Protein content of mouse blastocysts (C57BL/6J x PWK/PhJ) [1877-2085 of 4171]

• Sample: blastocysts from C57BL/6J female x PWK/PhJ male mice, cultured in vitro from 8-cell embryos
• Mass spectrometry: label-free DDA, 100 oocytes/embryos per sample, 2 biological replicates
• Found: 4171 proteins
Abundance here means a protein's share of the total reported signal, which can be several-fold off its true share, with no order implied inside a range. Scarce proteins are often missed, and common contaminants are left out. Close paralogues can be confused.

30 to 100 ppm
Gene	Protein id	Description
Abcb7	Q61102	Iron-sulfur clusters transporter ABCB7, mitochondrial
Abhd10	Q6PE15	Palmitoyl-protein thioesterase ABHD10, mitochondrial
Acadsb	Q9DBL1	Short/branched chain specific acyl-CoA dehydrogenase, mitochondrial
Agps	Q8C0I1	Alkyldihydroxyacetonephosphate synthase, peroxisomal
Ankrd17	Q99NH0	Ankyrin repeat domain-containing protein 17
Ap2s1	P62743	AP-2 complex subunit sigma
Ap3m1	Q9JKC8	AP-3 complex subunit mu-1
Arfgap2	Q99K28	ADP-ribosylation factor GTPase-activating protein 2
Arhgap17	Q3UIA2	Rho GTPase-activating protein 17
Arl3	Q9WUL7	ADP-ribosylation factor-like protein 3
Arpp19	P56212	cAMP-regulated phosphoprotein 19
Ash2l	Q91X20	Set1/Ash2 histone methyltransferase complex subunit ASH2
Atg5	Q99J83	Autophagy protein 5
Atg7	Q9D906	Ubiquitin-like modifier-activating enzyme ATG7
Atp6ap1	Q9R1Q9	V-type proton ATPase subunit S1
Atp6v1d	P57746	V-type proton ATPase subunit D
Bax	Q07813	Apoptosis regulator BAX
Bcat2	O35855	Branched-chain-amino-acid aminotransferase, mitochondrial
Bdh1	Q80XN0	D-beta-hydroxybutyrate dehydrogenase, mitochondrial
Bend3	Q6PAL0	BEN domain-containing protein 3
Blvra	Q9CY64	Biliverdin reductase A
Bud23	Q9CY21	18S rRNA (guanine-N(7))-methyltransferase
Camk2g	Q923T9	Calcium/calmodulin-dependent protein kinase type II subunit gamma
Carm1	Q9WVG6	Histone-arginine methyltransferase CARM1
Cdc73	Q8JZM7	Parafibromin
Chtop	Q9CY57	Chromatin target of PRMT1 protein
Clns1a	Q61189	Methylosome subunit pICln
Cmtr1	Q9DBC3	Cap-specific mRNA (nucleoside-2'-O-)-methyltransferase 1
Coa7	Q921H9	Cytochrome c oxidase assembly factor 7
Coasy	Q9DBL7	Bifunctional coenzyme A synthase
Cog5	Q8C0L8	Conserved oligomeric Golgi complex subunit 5
Cox6a1	P43024	Cytochrome c oxidase subunit 6A1, mitochondrial
Csrp2	P97314	Cysteine and glycine-rich protein 2
Cstf3	Q99LI7	Cleavage stimulation factor subunit 3
Ctdp1	Q7TSG2	RNA polymerase II subunit A C-terminal domain phosphatase
Cutc	Q9D8X1	Copper homeostasis protein cutC homolog
Cux1	P70403	Protein CASP
Cwc15	Q9JHS9	Spliceosome-associated protein CWC15 homolog
Cyfip1	Q7TMB8	Cytoplasmic FMR1-interacting protein 1
Dad1	P61804	Dolichyl-diphosphooligosaccharide--protein glycosyltransferase subunit DAD1
Dcaf13	Q6PAC3	DDB1- and CUL4-associated factor 13
Ddx20	Q9JJY4	Probable ATP-dependent RNA helicase DDX20
Ddx52	Q8K301	Probable ATP-dependent RNA helicase DDX52
Diablo	Q9JIQ3	Diablo IAP-binding mitochondrial protein
Dnaja4	Q9JMC3	DnaJ homolog subfamily A member 4
Dnajb1	Q9QYJ3	DnaJ homolog subfamily B member 1
Dnajc3	Q91YW3	DnaJ homolog subfamily C member 3
Echdc3	Q9D7J9	Enoyl-CoA hydratase domain-containing protein 3, mitochondrial
Efl1	Q8C0D5	Elongation factor-like GTPase 1
Eif2d	Q61211	Eukaryotic translation initiation factor 2D
Emc8	O70378	ER membrane protein complex subunit 8
Eml2	Q7TNG5	Echinoderm microtubule-associated protein-like 2
Eps15	P42567	Epidermal growth factor receptor substrate 15
Etfdh	Q921G7	Electron transfer flavoprotein-ubiquinone oxidoreductase, mitochondrial
Exosc2	Q8VBV3	Exosome complex component RRP4
Exosc4	Q921I9	Exosome complex component RRP41
Exosc5	Q9CRA8	Exosome complex component RRP46
Exosc7	Q9D0M0	Exosome complex exonuclease RRP42
Exosc8	Q9D753	Exosome complex component RRP43
Fmr1	P35922	Fragile X messenger ribonucleoprotein 1
Frg1	P97376	Protein FRG1
Gak	Q99KY4	Cyclin-G-associated kinase
Gatad2b	Q8VHR5	Transcriptional repressor p66-beta
Gemin5	Q8BX17	Gem-associated protein 5
Glmp	Q9JHJ3	Glycosylated lysosomal membrane protein
Glo1	Q9CPU0	Lactoylglutathione lyase
Gna13	P27601	Guanine nucleotide-binding protein subunit alpha-13
Grb2	Q60631	Growth factor receptor-bound protein 2
Gtf2e1	Q9D0D5	General transcription factor IIE subunit 1
Hmmr	Q00547	Hyaluronan mediated motility receptor
Hpcal1	P62748	Hippocalcin-like protein 1
Hs1bp3	Q3TC93	HCLS1-binding protein 3
Ints3	Q7TPD0	Integrator complex subunit 3
Jmjd6	Q9ERI5	Bifunctional arginine demethylase and lysyl-hydroxylase JMJD6
Khdc1c/Khdc1a	Q4KL78	KH homology domain-containing protein 1C
Klhdc4	Q921I2	Kelch domain-containing protein 4
Kras	P32883	GTPase KRas
Lin7c	O88952	Protein lin-7 homolog C
Lsm1	Q8VC85	U6 snRNA-associated Sm-like protein LSm1
Lsm14b	Q8CGC4	Protein LSM14 homolog B
Lsm5	P62322	U6 snRNA-associated Sm-like protein LSm5
Lsm7	Q9CQQ8	U6 snRNA-associated Sm-like protein LSm7
Lypla2	Q9WTL7	Acyl-protein thioesterase 2
Map7	O88735	Ensconsin
Mbd3	Q9Z2D8	Methyl-CpG-binding domain protein 3
Mccc1	Q99MR8	Methylcrotonoyl-CoA carboxylase subunit alpha, mitochondrial
Micu1	Q8VCX5	Calcium uptake protein 1, mitochondrial
Mob4	Q6PEB6	MOB-like protein phocein
Mpst	Q99J99	3-mercaptopyruvate sulfurtransferase
Mrps23	Q8VE22	Small ribosomal subunit protein mS23
Mrps27	Q8BK72	Small ribosomal subunit protein mS27
Mrps30	Q9D0G0	Large ribosomal subunit protein mL65
Mrps35	Q8BJZ4	Small ribosomal subunit protein mS35
Mt1	P02802	Metallothionein-1
Mta2	Q9R190	Metastasis-associated protein MTA2
Mtor	Q9JLN9	Serine/threonine-protein kinase mTOR
Mtus1	Q5HZI1	Microtubule-associated tumor suppressor 1 homolog
Mtx2	O88441	Metaxin-2
Myg1	Q9JK81	MYG1 exonuclease
Myh11	O08638	Myosin-11
Myh14	Q6URW6	Myosin-14
Ncaph	Q8C156	Condensin complex subunit 2
Ndufa3	Q9CQ91	NADH dehydrogenase [ubiquinone] 1 alpha subcomplex subunit 3
Ndufa6	Q9CQZ5	NADH dehydrogenase [ubiquinone] 1 alpha subcomplex subunit 6
Ndufb7	Q9CR61	NADH dehydrogenase [ubiquinone] 1 beta subcomplex subunit 7
Ndufb9	Q9CQJ8	NADH dehydrogenase [ubiquinone] 1 beta subcomplex subunit 9
Necap1	Q9CR95	Adaptin ear-binding coat-associated protein 1
Nhlrc2	Q8BZW8	NHL repeat-containing protein 2
Nid1	P10493	Nidogen-1
Nip7	Q9CXK8	60S ribosome subunit biogenesis protein NIP7 homolog
Nle1	Q8VEJ4	Notchless protein homolog 1
Nlrp4b	Q8C6J9	NACHT, LRR and PYD domains-containing protein 4B
Nol7	Q9D7Z3	U3 small nucleolar RNA-associated protein NOL7
Nop53	Q8BK35	Ribosome biogenesis protein NOP53
Npc1	O35604	NPC intracellular cholesterol transporter 1
Nudcd2	Q9CQ48	NudC domain-containing protein 2
Nudt2	P56380	Bis(5'-nucleosyl)-tetraphosphatase [asymmetrical]
Nudt4/Nudt11/Nudt10	Q8R2U6	Diphosphoinositol polyphosphate phosphohydrolase 2
Nup58	Q8R332	Nucleoporin p58/p45
Otud6b	Q8K2H2	Deubiquitinase OTUD6B
Paip1	Q8VE62	Polyadenylate-binding protein-interacting protein 1
Pank3	Q8R2W9	Pantothenate kinase 3
Pdap1	Q3UHX2	28 kDa heat- and acid-stable phosphoprotein
Pdcd10	Q8VE70	Programmed cell death protein 10
Pgm2l1	Q8CAA7	Glucose 1,6-bisphosphate synthase
Pigs	Q6PD26	GPI-anchor transamidase component PIGS
Pisd	Q8BSF4	Phosphatidylserine decarboxylase proenzyme, mitochondrial
Plbd2	Q3TCN2	Putative phospholipase B-like 2
Pld3	O35405	5'-3' exonuclease PLD3
Pmm1	O35621	Phosphomannomutase 1
Pmm2	Q9Z2M7	Phosphomannomutase 2
Pola2	P33611	DNA polymerase alpha subunit B
Polr2e	Q80UW8	DNA-directed RNA polymerases I, II, and III subunit RPABC1
Polr2h	Q923G2	DNA-directed RNA polymerases I, II, and III subunit RPABC3
Ppa2	Q91VM9	Inorganic pyrophosphatase 2, mitochondrial
Ppan	Q91YU8	Suppressor of SWI4 1 homolog
Ppm1b	P36993	Protein phosphatase 1B
Ppox	P51175	Protoporphyrinogen oxidase
Ppp1r2	Q9DCL8	Protein phosphatase inhibitor 2
Ppp2r5c	Q60996	Serine/threonine-protein phosphatase 2A 56 kDa regulatory subunit gamma isoform
Ppp4r1	Q8K2V1	Serine/threonine-protein phosphatase 4 regulatory subunit 1
Ppp4r3a	Q6P2K6	Serine/threonine-protein phosphatase 4 regulatory subunit 3A
Prpf3	Q922U1	U4/U6 small nuclear ribonucleoprotein Prp3
Prrc1	Q3UPH1	Protein PRRC1
Prxl2a	Q9CYH2	Peroxiredoxin-like 2A
Psmd10	Q9Z2X2	26S proteasome non-ATPase regulatory subunit 10
Psmf1	Q8BHL8	Proteasome inhibitor PI31 subunit
Psph	Q99LS3	Phosphoserine phosphatase
Ptrhd1	D3Z4S3	Putative peptidyl-tRNA hydrolase PTRHD1
Pttg1ip	Q8R143	Pituitary tumor-transforming gene 1 protein-interacting protein
Pwp2	Q8BU03	Periodic tryptophan protein 2 homolog
Pygb	Q8CI94	Glycogen phosphorylase, brain form
Rala	P63321	Ras-related protein Ral-A
Rcn2	Q8BP92	Reticulocalbin-2
Rcor1/Rcor3	Q8CFE3	REST corepressor 1
Reps1	O54916	RalBP1-associated Eps domain-containing protein 1
Rnaseh2a	Q9CWY8	Ribonuclease H2 subunit A
Rpf2	Q9JJ80	Ribosome production factor 2 homolog
Rpp30	O88796	Ribonuclease P protein subunit p30
Rragc	Q99K70	Ras-related GTP-binding protein C
Rreb1	Q3UH06	Ras-responsive element-binding protein 1
RtcA	Q9D7H3	RNA 3'-terminal phosphate cyclase
Samhd1	Q60710	Deoxynucleoside triphosphate triphosphohydrolase SAMHD1
Satb2	Q8VI24	DNA-binding protein SATB2
Scamp1	Q8K021	Secretory carrier-associated membrane protein 1
Sdf4	Q61112	45 kDa calcium-binding protein
Sec23b	Q9D662	Protein transport protein Sec23B
Sephs2	P97364	Selenide, water dikinase 2
Sin3a	Q60520	Paired amphipathic helix protein Sin3a
Slc12a9	Q99MR3	Solute carrier family 12 member 9
Slc16a1	P53986	Monocarboxylate transporter 1
Slc25a11	Q9CR62	Mitochondrial 2-oxoglutarate/malate carrier protein
Smap1	Q91VZ6	Stromal membrane-associated protein 1
Smarcb1	Q9Z0H3	SWI/SNF-related matrix-associated actin-dependent regulator of chromatin subfamily B member 1
Smpd4	Q6ZPR5	Sphingomyelin phosphodiesterase 4
Snrpb/Snrpn	P27048	Small nuclear ribonucleoprotein-associated protein B
Sp1	O89090	Transcription factor Sp1
Spg7	Q3ULF4	Mitochondrial inner membrane m-AAA protease component paraplegin
Srp14	P16254	Signal recognition particle 14 kDa protein
Stag2	O35638	Cohesin subunit SA-2
Stam2	O88811	Signal transducing adapter molecule 2
Stt3a	P46978	Dolichyl-diphosphooligosaccharide--protein glycosyltransferase subunit STT3A
Swap70	Q6A028	Switch-associated protein 70
Tfap2a	P34056	Transcription factor AP-2-alpha
Tfcp2l1	Q3UNW5	Transcription factor CP2-like protein 1
Tfeb	Q9R210	Transcription factor EB
Thoc3	Q8VE80	THO complex subunit 3
Thoc6	Q5U4D9	THO complex subunit 6 homolog
Timd2	Q8R183	T-cell immunoglobulin and mucin domain-containing protein 2
Tle3	Q08122	Transducin-like enhancer protein 3
Tm9sf3	Q9ET30	Transmembrane 9 superfamily member 3
Tmem62	Q8BXJ9	Transmembrane protein 62
Toe1	Q9D2E2	Target of EGR1 protein 1
Trim24	Q64127	Transcription intermediary factor 1-alpha
Trmt2a	Q8BNV1	tRNA (uracil-5-)-methyltransferase homolog A
Ube2c	Q9D1C1	Ubiquitin-conjugating enzyme E2 C
Usp24	B1AY13	Ubiquitin carboxyl-terminal hydrolase 24
Utp18	Q5SSI6	U3 small nucleolar RNA-associated protein 18 homolog
Utp4	Q8R2N2	U3 small nucleolar RNA-associated protein 4 homolog
Vapb	Q9QY76	Vesicle-associated membrane protein-associated protein B
Vkorc1	Q9CRC0	Vitamin K epoxide reductase complex subunit 1
Vps28	Q9D1C8	Vacuolar protein sorting-associated protein 28 homolog
Wdr46	Q9Z0H1	WD repeat-containing protein 46
Wwc2	Q6NXJ0	Protein WWC2
Xpo7	Q9EPK7	Exportin-7
Xrcc6	P23475	X-ray repair cross-complementing protein 6
Yap1	P46938	Transcriptional coactivator YAP1
Zc3h11a	Q6NZF1	Zinc finger CCCH domain-containing protein 11A
Zc3hav1	Q3UPF5	Zinc finger CCCH-type antiviral protein 1